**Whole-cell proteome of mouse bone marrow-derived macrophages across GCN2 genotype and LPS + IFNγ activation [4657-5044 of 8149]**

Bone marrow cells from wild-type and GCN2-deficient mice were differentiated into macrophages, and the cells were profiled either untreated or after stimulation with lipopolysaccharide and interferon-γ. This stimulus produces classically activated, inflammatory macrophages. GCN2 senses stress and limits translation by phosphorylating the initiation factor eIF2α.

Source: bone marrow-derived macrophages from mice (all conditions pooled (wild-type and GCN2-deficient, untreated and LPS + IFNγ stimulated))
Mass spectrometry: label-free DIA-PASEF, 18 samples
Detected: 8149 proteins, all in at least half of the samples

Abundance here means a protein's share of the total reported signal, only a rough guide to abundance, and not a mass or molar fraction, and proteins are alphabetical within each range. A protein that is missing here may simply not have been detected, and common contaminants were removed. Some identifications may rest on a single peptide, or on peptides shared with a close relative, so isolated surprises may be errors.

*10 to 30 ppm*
A630001G21Rik, RIKEN cDNA A630001G21 gene [Q3UTB2]
Abca7, ATP-binding cassette sub-family A member 7 [Q91V24]
Abitram, Protein Abitram [Q80ZQ9]
Acy1, Aminoacylase-1 [Q99JW2]
Adam15, Disintegrin and metalloproteinase domain-containing protein 15 [O88839]
Adcy7, Adenylate cyclase type 7 [P51829]
Afg2b, ATPase family gene 2 protein homolog B [A0A7N9VSG0]
Alkbh6, Probable RNA/DNA demethylase ALKBH6 [Q8K2U2]
Alox5, Polyunsaturated fatty acid 5-lipoxygenase [P48999]
Amy1, Alpha-amylase 1 [P00687]
Anapc5, Anaphase-promoting complex subunit 5 [Q8BTZ4]
Ankrd52, Serine/threonine-protein phosphatase 6 regulatory ankyrin repeat subunit C [Q8BTI7]
Antkmt, Adenine nucleotide translocase lysine N-methyltransferase [Q501J2]
Ap5m1, AP-5 complex subunit mu-1 [Q8BJ63]
Aph1c, Putative gamma-secretase subunit APH-1C [Q9DCZ9]
Apobec3, DNA dC->dU-editing enzyme APOBEC-3 [Q99J72]
Arap3, Arf-GAP with Rho-GAP domain, ANK repeat and PH domain-containing protein 3 [Q8R5G7]
Arfgef2, Brefeldin A-inhibited guanine nucleotide-exchange protein 2 [A2A5R2]
Arg1, Arginase-1 [Q61176]
Arg2, Arginase-2, mitochondrial [O08691]
Arih2, E3 ubiquitin-protein ligase ARIH2 [Q9Z1K6]
Arl6, ADP-ribosylation factor-like protein 6 [O88848]
Armc1, Armadillo repeat-containing protein 1 [Q9D7A8]
Arpc1a, Actin-related protein 2/3 complex subunit 1A [Q9R0Q6]
Arsa, Arylsulfatase A [P50428]
Ascc1, Activating signal cointegrator 1 complex subunit 1 [Q9D8Z1]
Aste1, Single-strand DNA endonuclease ASTE1 [Q8BIR2]
Atf7ip, Activating transcription factor 7-interacting protein 1 [Q7TT18]
Atg2b, Autophagy-related protein 2 homolog B [Q80XK6]
Atg4a, Cysteine protease ATG4A [Q8C9S8]
Atp11b, Phospholipid-transporting ATPase IF [Q6DFW5]
Atraid, All-trans retinoic acid-induced differentiation factor [Q6PGD0]
Aurkaip1, Small ribosomal subunit protein mS38 [Q9DCJ7]
Aurkb, Aurora kinase B [O70126]
Axl, Tyrosine-protein kinase receptor UFO [Q00993]
B3glct, Beta-1,3-glucosyltransferase [Q8BHT6]
B4gat1, Beta-1,4-glucuronyltransferase 1 [Q8BWP8]
Bach1, Transcription regulator protein BACH1 [P97302]
Baz2b, Bromodomain adjacent to zinc finger domain protein 2B [A2AUY4]
Bcas2, Pre-mRNA-splicing factor SPF27 [Q9D287]
Bcas3, BCAS3 microtubule associated cell migration factor [Q8CCN5]
Bckdhb, 2-oxoisovalerate dehydrogenase subunit beta, mitochondrial [Q6P3A8]
Bcl2l11, Bcl-2-like protein 11 [O54918]
Bltp2, Bridge-like lipid transfer protein family member 2 [Q5SYL3]
Borcs5, BLOC-1-related complex subunit 5 [Q9D920]
Borcs6, BLOC-1-related complex subunit 6 [Q9D6W8]
Borcs7, BLOC-1-related complex subunit 7 [Q9CRC6]
Bptf, Bromodomain PHD finger transcription factor [A2A654]
Brap, BRCA1-associated protein [Q99MP8]
Brd1, Bromodomain-containing protein 1 [G5E8P1]
Bscl2, Seipin [Q9Z2E9]
Btd, Biotinidase [Q8CIF4]
Bysl, Bystin [O54825]
Cant1, Soluble calcium-activated nucleotidase 1 [Q8VCF1]
Card11, Caspase recruitment domain-containing protein 11 [Q8CIS0]
Ccl2, C-C motif chemokine 2 [P10148]
Ccl4, C-C motif chemokine 4 [P14097]
Cdc40, Pre-mRNA-processing factor 17 [Q9DC48]
Cdkn1b, Cyclin-dependent kinase inhibitor 1B [P46414]
Cds2, Phosphatidate cytidylyltransferase 2 [Q99L43]
Cemip2, Cell surface hyaluronidase [Q5FWI3]
Cenpa, Histone H3-like centromeric protein A [O35216]
Cenpc, Centromere protein C [P49452]
Cfap20, Cilia- and flagella-associated protein 20 [Q8BTU1]
Chmp7, Charged multivesicular body protein 7 [Q8R1T1]
Chtf18, Chromosome transmission fidelity protein 18 homolog [Q8BIW9]
Chtop, Chromatin target of PRMT1 protein [Q9CY57]
Cic, Protein capicua homolog [Q924A2]
Clec2d, C-type lectin domain family 2 member D [Q91V08]
Clec6a, C-type lectin domain family 6 member A [Q9JKF4]
Clk3, Dual specificity protein kinase CLK3 [O35492]
Cnot4, CCR4-NOT transcription complex subunit 4 [Q8BT14]
Cog4, Conserved oligomeric Golgi complex subunit 4 [Q8R1U1]
Col2a1, Collagen alpha-1(II) chain [P28481]
Col4a1, Collagen alpha-1(IV) chain [P02463]
Commd1, COMM domain-containing protein 1 [Q8K4M5]
Cox17, Cytochrome c oxidase copper chaperone [P56394]
Crot, Peroxisomal carnitine O-octanoyltransferase [Q9DC50]
Crtc2, CREB-regulated transcription coactivator 2 [Q3U182]
Ctc1, CST complex subunit CTC1 [Q5SUQ9]
Ctr9, RNA polymerase-associated protein CTR9 homolog [Q62018]
Ctso, Cathepsin O [Q8BM88]
Cuedc2, CUE domain-containing protein 2 [Q9CXX9]
Cwc15, Spliceosome-associated protein CWC15 homolog [Q9JHS9]
Cwc22, Pre-mRNA-splicing factor CWC22 homolog [Q8C5N3]
Cxcl16, C-X-C motif chemokine 16 [Q8BSU2]
Dag1, Dystroglycan 1 [Q62165]
Dbr1, Lariat debranching enzyme [Q923B1]
Dcun1d3, DCN1-like protein 3 [Q8K0V2]
Ddx50, ATP-dependent RNA helicase DDX50 [Q99MJ9]
Dennd6a, Protein DENND6A [Q8BH65]
Dffa, DNA fragmentation factor subunit alpha [O54786]
Dgke, Diacylglycerol kinase epsilon [Q9R1C6]
Dhps, Deoxyhypusine synthase [Q3TXU5]
Dhrs3, Short-chain dehydrogenase/reductase 3 [O88876]
Dhx38, RNA helicase [Q80X98]
Dimt1, Dimethyladenosine transferase [Q9D0D4]
Dipk2a, Divergent protein kinase domain 2A [Q3USZ8]
Dohh, Deoxyhypusine hydroxylase [Q99LN9]
Dpagt1, UDP-N-acetylglucosamine--dolichyl-phosphate N-acetylglucosaminephosphotransferase [P42867]
Dph2, 2-(3-amino-3-carboxypropyl)histidine synthase subunit 2 [Q9CR25]
Dram2, DNA damage-regulated autophagy modulator protein 2 [Q9CR48]
Dtnbp1, Dysbindin [Q91WZ8]
Dtymk, Thymidylate kinase [P97930]
Dusp22, Dual specificity protein phosphatase 22 [Q99N11]
Dvl2, Segment polarity protein dishevelled homolog DVL-2 [Q60838]
Ecm1, Extracellular matrix protein 1 [Q61508]
Efemp1, EGF-containing fibulin-like extracellular matrix protein 1 [Q8BPB5]
Ehmt2, Histone-lysine N-methyltransferase EHMT2 [Q9Z148]
Emg1, Ribosomal RNA small subunit methyltransferase NEP1 [O35130]
Eogt, EGF domain-specific O-linked N-acetylglucosamine transferase [Q8BYW9]
Epg5, Ectopic P granules protein 5 homolog [Q80TA9]
Erlec1, Endoplasmic reticulum lectin 1 [Q8VEH8]
Esf1, ESF1 homolog [Q3V1V3]
Exosc2, Exosome complex component RRP4 [Q8VBV3]
Ezh2, Histone-lysine N-methyltransferase EZH2 [Q61188]
Fadd, FAS-associated death domain protein [Q61160]
Fam117b, Protein FAM117B [Q3U3E2]
Fam133b, Protein FAM133B [Q9CVI2]
Fam210a, Protein FAM210A [Q8BGY7]
Fbxl15, F-box/LRR-repeat protein 15 [Q91W61]
Fbxl18, F-box and leucine-rich repeat protein 18 [E9PYR1]
Fgd2, FYVE, RhoGEF and PH domain-containing protein 2 [Q8BY35]
Filip1l, Filamin A-interacting protein 1-like [Q6P6L0]
Fiz1, Flt3-interacting zinc finger protein 1 [Q9WTJ4]
Fkbpl, FK506-binding protein-like [O35450]
Flvcr1, Choline/ethanolamine transporter FLVCR1 [B2RXV4]
Fmo5, Flavin-containing monooxygenase 5 [P97872]
Fntb, Protein farnesyltransferase subunit beta [Q8K2I1]
Fpr2, Formyl peptide receptor 2 [O88536]
Fut8, Alpha-(1,6)-fucosyltransferase [Q9WTS2]
Fyco1, FYVE and coiled-coil domain-containing protein 1 [Q8VDC1]
Ggta1, N-acetyllactosaminide alpha-1,3-galactosyltransferase [P23336]
Glmn, Glomulin [Q8BZM1]
Gm17949, Nucleoside-diphosphate kinase [A0A1B0GRV7]
Gm21833, Predicted gene, 21833 [J3QPK1]
Gm5431, Predicted gene 5431 [Q5NCB3]
Gm55359, Predicted gene, 55359 [A0A2I3BQS8]
Gnb4, Guanine nucleotide-binding protein subunit beta-4 [P29387]
Golt1b, Vesicle transport protein GOT1B [Q9CR60]
Gskip, GSK3B-interacting protein [Q8BGR8]
Gspt2, Eukaryotic peptide chain release factor GTP-binding subunit ERF3B [Q149F3]
Gtf2e1, General transcription factor IIE subunit 1 [Q9D0D5]
Guf1, Translation factor Guf1, mitochondrial [Q8C3X4]
H2-Eb1, H-2 class II histocompatibility antigen, I-A beta chain [O78196]
Haus7, HAUS augmin-like complex subunit 7 [Q8BKT8]
Hdac3, Histone deacetylase 3 [O88895]
Hebp1, Heme-binding protein 1 [Q9R257]
Hexim1, Protein HEXIM1 [Q8R409]
Hgh1, Protein HGH1 homolog [Q8C3I8]
Hspa13, Heat shock 70 kDa protein 13 [Q8BM72]
Ifnar2, Interferon alpha/beta receptor 2 [O35664]
Igfbp4, Insulin-like growth factor-binding protein 4 [P47879]
Imp4, U3 small nucleolar ribonucleoprotein protein IMP4 [Q8VHZ7]
Ints11, Integrator complex subunit 11 [Q9CWS4]
IntS13, Integrator complex subunit 13 [Q8QZV7]
Ints4, Integrator complex subunit 4 [Q8CIM8]
Ints9, Integrator complex subunit 9 [Q8K114]
Itpkb, Kinase [B2RXC2]
Jund, Transcription factor JunD [P15066]
Kank2, KN motif and ankyrin repeat domain-containing protein 2 [Q8BX02]
Kbtbd2, Kelch repeat and BTB domain-containing protein 2 [G3X9X1]
Kcmf1, E3 ubiquitin-protein ligase KCMF1 [Q80UY2]
Kdm4a, Lysine-specific demethylase 4A [Q8BW72]
Kdm5a, Lysine-specific demethylase 5A [Q3UXZ9]
Kif1b, Kinesin-like protein KIF1B [Q60575]
Kifc5b, Kinesin-like protein [E9PUA5]
Kri1, Protein KRI1 homolog [F6WIU1]
Lair1, Leukocyte-associated immunoglobulin-like receptor 1 [Q8BG84]
Lama4, Laminin subunit alpha-4 [P97927]
Las1l, Ribosomal biogenesis protein LAS1L [A2BE28]
Leo1, RNA polymerase-associated protein LEO1 [Q5XJE5]
Lias, Lipoyl synthase, mitochondrial [Q99M04]
Lilrb4b, Leukocyte immunoglobulin-like receptor subfamily B member 4B [Q61450]
Limk1, LIM domain kinase 1 [P53668]
Lonp2, Lon protease homolog 2, peroxisomal [Q9DBN5]
Lrrc58, Leucine-rich repeat-containing protein 58 [Q3UGP9]
Mad1l1, Mitotic spindle assembly checkpoint protein MAD1 [Q9WTX8]
Map2k6, Dual specificity mitogen-activated protein kinase kinase 6 [P70236]
Map3k3, Mitogen-activated protein kinase kinase kinase 3 [Q61084]
Map3k5, Mitogen-activated protein kinase kinase kinase 5 [O35099]
Map3k7, Mitogen-activated protein kinase kinase kinase 7 [Q62073]
Mapkap1, Target of rapamycin complex 2 subunit MAPKAP1 [Q8BKH7]
Mdc1, Mediator of DNA damage checkpoint protein 1 [Q5PSV9]
Meaf6, Chromatin modification-related protein MEAF6 [Q2VPQ9]
Med18, Mediator of RNA polymerase II transcription subunit 18 [Q9CZ82]
Mef2a, Myocyte-specific enhancer factor 2A [Q60929]
Mettl16, RNA N(6)-adenosine-methyltransferase METTL16 [Q9CQG2]
Mettl27, Methyltransferase-like 27 [Q8BGM4]
Mgp, Matrix Gla protein [P19788]
Mier1, Mesoderm induction early response protein 1 [Q5UAK0]
Mipep, Mitochondrial intermediate peptidase [A6H611]
Mkrn1, E3 ubiquitin-protein ligase makorin-1 [Q9QXP6]
Mmaa, Methylmalonic aciduria type A homolog, mitochondrial [Q8C7H1]
Mmp13, Collagenase 3 [P33435]
Mmtag2, Multiple myeloma tumor-associated protein 2 homolog [Q99LX5]
Mphosph8, M-phase phosphoprotein 8 [Q3TYA6]
Mrpl27, Large ribosomal subunit protein bL27m [Q99N92]
Mrpl57, Large ribosomal subunit protein mL63 [Q9CQF8]
Mrps35, Small ribosomal subunit protein mS35 [Q8BJZ4]
Mrps7, Small ribosomal subunit protein uS7m [Q80X85]
Msrb2, Methionine-R-sulfoxide reductase B2, mitochondrial [Q78J03]
Mtfr1l, Mitochondrial fission regulator 1-like [Q9CWE0]
Mtmr14, Phosphatidylinositol-3,5-bisphosphate 3-phosphatase MTMR14 [Q8VEL2]
Mtmr2, Phosphatidylinositol-3,5-bisphosphate 3-phosphatase MTMR2 [Q9Z2D1]
Mtrf1, Peptide chain release factor 1, mitochondrial [Q8K126]
Myo7a, Unconventional myosin-VIIa [P97479]
Naa30, N-alpha-acetyltransferase 30 [Q8CES0]
Nacc1, Nucleus accumbens-associated protein 1 [Q7TSZ8]
Naip2, Baculoviral IAP repeat-containing protein 1b [Q9QUK4]
Nbas, Neuroblastoma-amplified sequence [E9Q411]
Ncam1, Neural cell adhesion molecule 1 [P13595]
Ncapg2, Condensin-2 complex subunit G2 [Q6DFV1]
Ncdn, Neurochondrin [Q9Z0E0]
Ncor2, Nuclear receptor corepressor 2 [F8VQL9]
Ndufa1, NADH dehydrogenase [ubiquinone] 1 alpha subcomplex subunit 1 [O35683]
Ndufaf7, Protein arginine methyltransferase NDUFAF7, mitochondrial [Q9CWG8]
Ndufb4, NADH dehydrogenase [ubiquinone] 1 beta subcomplex subunit 4 [Q9CQC7]
Nf1, Neurofibromin [Q04690]
Nfatc1, Nuclear factor of activated T-cells c1 isoform IA-IXL [B5B2N2]
Nfkbia, NF-kappa-B inhibitor alpha [Q9Z1E3]
Nlrx1, NLR family member X1 [Q3TL44]
Nmd3, 60S ribosomal export protein NMD3 [Q99L48]
Nme7, Nucleoside diphosphate kinase homolog 7 [Q9QXL8]
Nrbf2, Nuclear receptor-binding factor 2 [Q8VCQ3]
Nsd3, Histone-lysine N-methyltransferase NSD3 [Q6P2L6]
Ntan1, Protein N-terminal asparagine amidohydrolase [Q64311]
Nudcd3, NudC domain-containing protein 3 [Q8R1N4]
Nudt16, U8 snoRNA-decapping enzyme [Q6P3D0]
Odf2l, Protein BCAP [A0A0G2JF51]
Ogn, Mimecan [Q62000]
Optn, Optineurin [Q8K3K8]
Ormdl2, ORM1-like protein 2 [Q9CQZ0]
Parva, Alpha-parvin [Q9EPC1]
Pcif1, mRNA (2'-O-methyladenosine-N(6)-)-methyltransferase [P59114]
Pdcl, Phosducin-like protein [Q9DBX2]
Pdp2, [Pyruvate dehydrogenase [acetyl-transferring]]-phosphatase 2, mitochondrial [Q504M2]
Phactr4, Phosphatase and actin regulator 4 [Q501J7]
Phaf1, Phagosome assembly factor 1 [Q922R1]
Phf6, PHD finger protein 6 [Q9D4J7]
Phip, PH-interacting protein [Q8VDD9]
Pip4k2b, Phosphatidylinositol 5-phosphate 4-kinase type-2 beta [Q80XI4]
Pip5k1a, Phosphatidylinositol 4-phosphate 5-kinase type-1 alpha [P70182]
Pira2, Paired-Ig-like receptor A2 [D3Z3W9]
Pitpnc1, Cytoplasmic phosphatidylinositol transfer protein 1 [Q8K4R4]
Plcb2, 1-phosphatidylinositol 4,5-bisphosphate phosphodiesterase beta-2 [A3KGF7]
Plekhm1, Pleckstrin homology domain-containing family M member 1 [Q7TSI1]
Plk1, Serine/threonine-protein kinase PLK1 [Q07832]
Plpp3, Phospholipid phosphatase 3 [Q99JY8]
Pnpla6, Patatin-like phospholipase domain-containing protein 6 [Q3TRM4]
Polr3b, DNA-directed RNA polymerase III subunit RPC2 [P59470]
Ppat, Amidophosphoribosyltransferase [Q8CIH9]
Ppif, Peptidyl-prolyl cis-trans isomerase F, mitochondrial [Q99KR7]
Prkaa1, 5'-AMP-activated protein kinase catalytic subunit alpha-1 [Q5EG47]
Prkd3, Serine/threonine-protein kinase D3 [Q8K1Y2]
Prpsap1, Phosphoribosyl pyrophosphate synthase-associated protein 1 [B1AT82]
Psmg2, Proteasome assembly chaperone 2 [Q9EST4]
Pten, Phosphatidylinositol 3,4,5-trisphosphate 3-phosphatase and dual-specificity protein phosphatase PTEN [O08586]
Pus7, Pseudouridylate synthase 7 homolog [Q91VU7]
Pym1, Partner of Y14 and mago [Q8CHP5]
Qrich1, Glutamine-rich protein 1 [G3X8R5]
Qsox1, Sulfhydryl oxidase 1 [Q8BND5]
R3hdm1, R3H domain-containing 1 [E9Q9Q2]
Rab33b, Ras-related protein Rab-33B [O35963]
Rab4a, Ras-related protein Rab-4A [P56371]
Rai14, Ankycorbin [Q9EP71]
Rbm22, Pre-mRNA-splicing factor RBM22 [Q8BHS3]
Rbm34, RNA-binding protein 34 [Q8C5L7]
Rbm43, RNA-binding protein 43 [Q99J64]
Rbpms, RNA-binding protein with multiple splicing [Q9WVB0]
Rcsd1, CapZ-interacting protein [Q3UZA1]
Rdh13, Retinol dehydrogenase 13 [Q8CEE7]
Reep4, Receptor expression-enhancing protein 4 [Q8K072]
Relb, Transcription factor RelB [Q04863]
Retreg2, Reticulophagy regulator 2 [Q6NS82]
Retreg3, Reticulophagy regulator 3 [Q9CQV4]
Rin3, Ras and Rab interactor 3 [P59729]
Riox1, Ribosomal oxygenase 1 [Q9JJF3]
Rnasek, Ribonuclease kappa [Q8K3C0]
Rnd3, Rho-related GTP-binding protein RhoE [P61588]
Rnf181, E3 ubiquitin-protein ligase RNF181 [Q9CY62]
Rngtt, mRNA-capping enzyme [O55236]
Rpp30, Ribonuclease P protein subunit p30 [O88796]
Rpp38, Ribonuclease P protein subunit p38 [A2AJG0]
Rrp9, U3 small nucleolar RNA-interacting protein 2 [Q91WM3]
Rsrc1, Serine/Arginine-related protein 53 [Q9DBU6]
Saal1, Protein SAAL1 [Q9D2C2]
Sars2, Serine--tRNA ligase, mitochondrial [Q9JJL8]
Sbf2, Myotubularin-related protein 13 [E9PXF8]
Scaper, S phase cyclin A-associated protein in the ER [B2RXS3]
Scyl3, Protein-associating with the carboxyl-terminal domain of ezrin [Q9DBQ7]
Sema5b, Semaphorin-5B [Q60519]
Senp6, Sentrin-specific protease 6 [Q6P7W0]
Serinc1, Serine incorporator 1 [Q9QZI8]
Setd7, Histone-lysine N-methyltransferase SETD7 [Q8VHL1]
Sh3bp2, SH3 domain-binding protein 2 [Q5U3L0]
Sigmar1, Sigma non-opioid intracellular receptor 1 [O55242]
Slc11a1, Natural resistance-associated macrophage protein 1 [P41251]
Slc25a32, Solute carrier family 25 member 32 [Q8BMG8]
Slc35b3, Adenosine 3'-phospho 5'-phosphosulfate transporter 2 [Q922Q5]
Slc39a10, Zinc transporter ZIP10 [Q6P5F6]
Slc39a11, Zinc transporter ZIP11 [Q8BWY7]
Smg1, Serine/threonine-protein kinase SMG1 [Q8BKX6]
Smg9, Nonsense-mediated mRNA decay factor SMG9 [Q9DB90]
Smim15, Small integral membrane protein 15 [Q3UTD9]
Smim26, Gene model 561, (NCBI) [Q3V460]
Smpdl3b, Acid sphingomyelinase-like phosphodiesterase 3b [P58242]
Snx10, Sorting nexin-10 [Q9CWT3]
Snx20, Sorting nexin-20 [A0A0R4J0D0]
Sp1, Transcription factor Sp1 [O89090]
Spc25, Kinetochore protein Spc25 [Q3UA16]
Spg11, Spatacsin [Q3UHA3]
Srd5a3, Polyprenal reductase [Q9WUP4]
Ssbp2/Ssbp3, Single-stranded DNA-binding protein 2 [Q9CYZ8]
Ssna1, Microtubule nucleation factor SSNA1 [Q9JJ94]
Stat5b, Signal transducer and activator of transcription 5B [P42232]
Steep1, STING ER exit protein [Q8VDP2]
Stim2, Stromal interaction molecule 2 [P83093]
Stk17b, Serine/threonine-protein kinase 17B [Q8BG48]
Stx11, Syntaxin-11 [Q9D3G5]
Stx16, Syntaxin-16 [Q8BVI5]
Supv3l1, ATP-dependent RNA helicase SUPV3L1, mitochondrial [Q80YD1]
Taf15, TATA-box-binding protein-associated factor 15 [Q8BQ46]
Taf9, Transcription initiation factor TFIID subunit 9 [Q8VI33]
Tank, TRAF family member-associated NF-kappa-B activator [P70347]
Tbc1d22b, TBC1 domain family, member 22B [Q80VE5]
Tec, Tyrosine-protein kinase Tec [P24604]
Tfam, Transcription factor A, mitochondrial [P40630]
Tgfb1, Transforming growth factor beta-1 proprotein [P04202]
Thg1l, Probable tRNA(His) guanylyltransferase [Q9CY52]
Tia1, Cytotoxic granule associated RNA binding protein TIA1 [P52912]
Tie1, Tyrosine-protein kinase receptor Tie-1 [Q06806]
Tlr2, Toll-like receptor 2 [G3X8Y8]
Tmem115, Transmembrane protein 115 [Q9WUH1]
Tmem126b, Complex I assembly factor TMEM126B, mitochondrial [Q9D1R1]
Tmem165, Putative divalent cation/proton antiporter TMEM165 [P52875]
Tmem192, Transmembrane protein 192 [Q9CXT7]
Tmem41b, Transmembrane protein 41B [Q8K1A5]
Tmf1, TATA element modulatory factor [B9EKI3]
Tmtc3, Protein O-mannosyl-transferase TMTC3 [Q8BRH0]
Tnc, Tenascin [Q80YX1]
Tnip3, TNFAIP3-interacting protein 3 [Q3SXA6]
Tnxb, Tenascin XB [A0A571BG59]
Tom1l2, TOM1-like protein 2 [Q5SRX1]
Top3b, DNA topoisomerase 3-beta-1 [Q9Z321]
Tp53bp1, TP53-binding protein 1 [P70399]
Trabd, TraB domain-containing protein [Q99JY4]
Traf1, TNF receptor-associated factor 1 [P39428]
Traf2, TNF receptor-associated factor 2 [P39429]
Traf7, E3 ubiquitin-protein ligase TRAF7 [Q922B6]
Trim32, E3 ubiquitin-protein ligase TRIM32 [Q8CH72]
Trim33, E3 ubiquitin-protein ligase TRIM33 [Q99PP7]
Trmt112, Multifunctional methyltransferase subunit TRM112-like protein [Q9DCG9]
Tsc22d1, TSC22 domain family protein 1 [P62500]
Ttc33, Tetratricopeptide repeat protein 33 [Q9D6K7]
Ttc39b, Tetratricopeptide repeat protein 39B [Q8BYY4]
Ttc5, Tetratricopeptide repeat protein 5 [Q99LG4]
Ttc9c, Tetratricopeptide repeat protein 9C [Q810A3]
Ttf2, Transcription termination factor 2 [Q5NC05]
Ttyh3, Protein tweety homolog 3 [Q6P5F7]
Tubb2b, Tubulin beta-2B chain [Q9CWF2]
Tvp23b, Golgi apparatus membrane protein TVP23 homolog B [Q9D8T4]
Tyms, Thymidylate synthase [P07607]
Ube2f, NEDD8-conjugating enzyme UBE2F [Q9CY34]
Ube2o, (E3-independent) E2 ubiquitin-conjugating enzyme UBE2O [Q6ZPJ3]
Umod, Uromodulin [Q91X17]
Unc13d, Protein unc-13 homolog D [B2RUP2]
Uqcc2, Ubiquinol-cytochrome c reductase complex assembly factor 2 [Q9CQY6]
Urb1, Nucleolar pre-ribosomal-associated protein 1 [Q571H0]
Uvrag, UV radiation resistance-associated protein [Q8K245]
Vma12, Vacuolar ATPase assembly protein VMA12 [Q5SYH2]
Vps37a, Vacuolar protein sorting-associated protein 37A [Q8CHS8]
Vps4a, Vacuolar protein sorting-associated protein 4A [Q8VEJ9]
Wbp4, WW domain-binding protein 4 [Q61048]
Wdr41, WD repeat-containing protein 41 [Q3UDP0]
Wdr45, WD repeat domain phosphoinositide-interacting protein 4 [Q91VM3]
Wwox, WW domain-containing oxidoreductase [Q91WL8]
Xpo4, Exportin-4 [Q9ESJ0]
Yars2, Tyrosine--tRNA ligase, mitochondrial [Q8BYL4]
Ythdc2, 3'-5' RNA helicase YTHDC2 [B2RR83]
Zbtb21, Zinc finger and BTB domain-containing 21 [E9Q444]
Zc3h7a, Zinc finger CCCH type-containing 7 A [E9PWW6]
Zc3hc1, Zinc finger C3HC-type protein 1 [Q80YV2]
Zdhhc5, Palmitoyltransferase ZDHHC5 [Q8VDZ4]
Zfand2a, AN1-type zinc finger protein 2A [Q9JII7]
Zmynd8, Zinc finger, MYND-type-containing 8 [A2A483]
Znf330, Zinc finger protein 330 [Q922H9]
Znf516, Zinc finger protein 516 [Q7TSH3]